**Nitrososphaera viennensis mut – Methylmalonyl-CoA mutase, large subunit**

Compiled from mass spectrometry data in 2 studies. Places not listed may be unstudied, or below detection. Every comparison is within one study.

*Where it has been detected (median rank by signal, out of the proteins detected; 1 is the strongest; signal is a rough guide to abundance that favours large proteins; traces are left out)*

- cultured cells  no. 270 of 1100 (2 studies, 28 to 520)

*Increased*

- 0.1 mM vs 2 mM inorganic carbon, with catalase, in Nitrososphaera viennensis strain EN76 cultures: 2.7× (n=9)
- 0 mM vs 0.25 mM inorganic carbon, with pyruvate, in Nitrososphaera viennensis strain EN76 cultures: 2.5× (n=5)